**PA14_65010 (Cytokinin riboside 5'-monophosphate phosphoribohydrolase), Pseudomonas aeruginosa [A0A0H2ZH82]**

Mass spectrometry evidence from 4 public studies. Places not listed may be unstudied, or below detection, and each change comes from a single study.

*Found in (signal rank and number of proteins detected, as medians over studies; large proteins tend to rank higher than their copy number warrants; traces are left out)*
  cultured cells [rank 1300 of 2600 (3 studies, 1100 to 3000)]

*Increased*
  Pseudomonas aeruginosa UCBPP-PA14 cells in MOPS minimal medium | nutrient-replete growth vs 48 h nitrogen starvation | 3.1× (n=4)
  Pseudomonas aeruginosa PA14 liquid cultures | 3 h vs 1 h of growth | 1.7× (n=4)